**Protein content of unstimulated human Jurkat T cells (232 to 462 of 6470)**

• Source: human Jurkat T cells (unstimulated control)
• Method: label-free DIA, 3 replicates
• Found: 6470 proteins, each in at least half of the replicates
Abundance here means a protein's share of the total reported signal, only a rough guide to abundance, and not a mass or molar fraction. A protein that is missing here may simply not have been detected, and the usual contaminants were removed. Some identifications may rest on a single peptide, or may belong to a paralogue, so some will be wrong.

• CSE1L; 0.063%
• RPS19; 0.063%
• ATIC; 0.062%
• IDH2; 0.062%
• CAPZA1; 0.062%
• VAT1; 0.062%
• EEF1B2; 0.062%
• APRT; 0.062%
• PSMB7; 0.062%
• TFRC; 0.062%
• CAPZA2/CAPZA1; 0.061%
• KHSRP; 0.061%
• CLIC1; 0.061%
• HNRNPR/SYNCRIP; 0.061%
• DUT; 0.061%
• EEF1D; 0.061%
• RPL23; 0.061%
• ANXA6; 0.061%
• DGCR8; 0.059%
• CAPZB; 0.059%
• CD47; 0.059%
• MATR3; 0.059%
• YBX3/YBX1/YBX2; 0.059%
• RPL39/RPL39P5; 0.059%
• RPS13; 0.058%
• MT-CO2; 0.058%
• RCC2; 0.058%
• DDX1; 0.058%
• GOT2; 0.058%
• MCM3; 0.057%
• AHCY; 0.057%
• RPL11; 0.057%
• LSM7; 0.056%
• PRPF19; 0.056%
• PRDX3; 0.056%
• FDPS; 0.056%
• CBX5/CBX3; 0.055%
• RPN1; 0.055%
• FDFT1; 0.055%
• SHMT2; 0.055%
• RAC3/RAC1; 0.055%
• RPL36; 0.055%
• TNNC2; 0.055%
• HADH; 0.055%
• RANBP1; 0.054%
• ACLY; 0.054%
• RPS2; 0.054%
• PSMA7/PSMA8; 0.054%
• PSME2; 0.054%
• DDOST; 0.054%
• RPL35; 0.053%
• RPS7; 0.053%
• EIF4A3; 0.053%
• SAP18; 0.053%
• TBCA; 0.052%
• H3C1/H3-4/H3C15; 0.052%
• MAGOH/MAGOHB; 0.052%
• NAP1L1/NAP1L4; 0.052%
• TMPO; 0.052%
• RPL38; 0.051%
• RPS28; 0.051%
• ESD; 0.05%
• SH3BGRL3; 0.05%
• HSP90AB4P; 0.05%
• IPO5; 0.05%
• MCM4; 0.05%
• TALDO1; 0.05%
• NAP1L4; 0.05%
• RPL35A; 0.049%
• ARF3/ARF1; 0.049%
• FAU; 0.049%
• RAB7A; 0.049%
• SF3B1; 0.049%
• EIF2S1; 0.049%
• RPL10A; 0.049%
• YWHAB; 0.049%
• MCM6; 0.049%
• PARP1; 0.049%
• PSMA3; 0.049%
• GART; 0.048%
• CYCS; 0.048%
• APEX1; 0.048%
• TUBB3/TUBB6/TUBB1; 0.048%
• EIF6; 0.048%
• HSPA4; 0.048%
• RPS10; 0.048%
• KPNB1; 0.048%
• PTBP1; 0.047%
• RCC1; 0.047%
• GSR; 0.047%
• HNRNPF; 0.047%
• RPS11; 0.047%
• PSMB1; 0.047%
• HMGB1; 0.047%
• TMSB10; 0.046%
• MTHFD1; 0.046%
• HMGN2; 0.046%
• P4HB; 0.046%
• LBR; 0.046%
• FKBP4; 0.046%
• GANAB; 0.046%
• TARS1; 0.046%
• SERBP1; 0.045%
• SPTAN1; 0.045%
• PPA1; 0.045%
• MCM2; 0.045%
• ARID2; 0.045%
• FLNA; 0.045%
• ALYREF; 0.045%
• NACA; 0.044%
• SLC3A2; 0.044%
• AHSA1; 0.044%
• MCM7; 0.044%
• SARNP; 0.044%
• TXNDC17; 0.044%
• EWSR1; 0.044%
• PTBP3/PTBP1; 0.044%
• PSMC1; 0.044%
• VAPA; 0.044%
• CAND1; 0.043%
• HNRNPA0; 0.043%
• RPL28; 0.043%
• RBBP4/RBBP7; 0.043%
• G6PD; 0.043%
• TMX1; 0.043%
• SSRP1; 0.043%
• IARS1; 0.043%
• CNBP; 0.043%
• RPS27A/UBA52; 0.042%
• PEBP1; 0.042%
• TYMS; 0.042%
• EML6; 0.042%, found in 2 of 3
• GLO1; 0.042%
• SF3B3; 0.042%
• RPS23; 0.041%
• TRA2B; 0.041%
• HNRNPL; 0.041%
• PPP2CB/PPP2CA; 0.041%
• ECH1; 0.041%
• DARS1; 0.041%
• RPL34; 0.041%
• PDIA6; 0.04%
• SFXN1; 0.04%
• FBL; 0.04%
• PPM1G; 0.04%
• GDI2; 0.04%
• PSMB4; 0.04%
• CDC37; 0.039%
• DDTL/DDT; 0.039%
• RPL5; 0.039%
• FLNB; 0.039%
• SRSF7; 0.039%
• SND1; 0.039%
• DPYSL2; 0.039%
• U2AF2; 0.039%
• BOLA2; 0.038%
• DDX3X/DDX3Y; 0.038%
• PRKCSH; 0.038%
• RPS17; 0.038%
• TPM4; 0.038%
• UBE2V1/UBE2V2; 0.038%
• RPL13A; 0.038%
• CNDP2; 0.038%
• HMGCS1; 0.037%
• HLA-B/HLA-A/HLA-E; 0.037%
• RPL17; 0.037%
• LAMP2; 0.037%
• CDK1; 0.037%
• BSG; 0.037%
• SRP9; 0.037%
• RPL7A; 0.037%
• DDX17; 0.037%
• DEK; 0.037%
• MAPRE1; 0.037%
• MAT2B; 0.036%
• GNG5; 0.036%
• PPP2R1A/PPP2R1B; 0.036%
• CDC42; 0.036%
• RUVBL2; 0.036%
• MCM5; 0.036%
• AKR1B1; 0.035%
• ARHGDIA; 0.035%
• RAB15/RAB8A/RAB10/…; 0.035%
• GNB1/GNB2/GNB4; 0.035%
• PSMA2; 0.035%
• PSMB6; 0.035%
• DHX15; 0.035%
• TUBA1A; 0.035%
• PPP1CC/PPP1CA/PPP1CB; 0.035%
• PSMA4; 0.034%
• SPTBN1; 0.034%
• SNRPD1; 0.034%
• ACIN1; 0.034%
• RPL14; 0.034%
• COX5A; 0.034%
• HMGB2; 0.034%
• GARS1; 0.034%
• TOP2A/TOP2B; 0.034%
• ARPC4; 0.034%
• LSM8; 0.034%
• UBE2I; 0.034%
• MTPN; 0.034%
• ACTN4/ACTN1; 0.034%
• ETFB; 0.034%
• ARPC5; 0.034%
• UBE2V2; 0.034%
• CS; 0.034%
• RNASEH2A; 0.034%
• BUB3; 0.033%
• MARS1; 0.033%
• ATP5PO; 0.033%
• HNRNPAB; 0.033%
• PCMT1; 0.033%
• PPIB; 0.033%
• PSAT1; 0.033%
• CANX; 0.033%
• KLK11; 0.033%
• RPL31; 0.033%
• RBM8A; 0.033%
• CARHSP1; 0.033%
• PRKDC; 0.033%
• LSM3; 0.032%
• ZC3H13; 0.032%
• SAFB2/SAFB; 0.032%
• NONO; 0.032%
• PHB1; 0.032%
• DDB1; 0.032%
• CAP1; 0.032%
• MDH1; 0.032%
• AP2B1/AP1B1; 0.032%
• RPL32; 0.032%